# VIT_04s0023g00600 (Isopentenyl diphosphate isomerase II(IPI2)), Vitis vinifera [F6GX19]

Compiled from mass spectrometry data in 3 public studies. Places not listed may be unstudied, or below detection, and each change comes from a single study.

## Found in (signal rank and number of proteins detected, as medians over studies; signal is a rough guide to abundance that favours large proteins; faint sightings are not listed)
  berry skin	no. 520 of 1000 (1 study)
  berry skin (Vitis vinifera with Vitis berlandieri with Vitis riparia)	no. 560 of 1000 (1 study)
  leaf	no. 950 of 2900 (1 study)
  leaf petiole (Vitis vinifera with Grapevine red blotch virus)	no. 1200 of 4000 (1 study)
  leaf petiole	no. 1200 of 3900 (1 study)
  leaf (Vitis vinifera with Grapevine red blotch virus)	no. 1200 of 3000 (1 study)
  young leaf	no. 1200 of 2400 (1 study)
  young leaf (Vitis vinifera with Grapevine red blotch virus)	no. 1200 of 2400 (1 study)

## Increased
  berry mesocarp of Niagara Rosada grapevine | veraison vs pre-veraison | 6× (n=3)
  berry mesocarp of Niagara Rosada grapevine | post-veraison vs pre-veraison | 6.5× (n=3)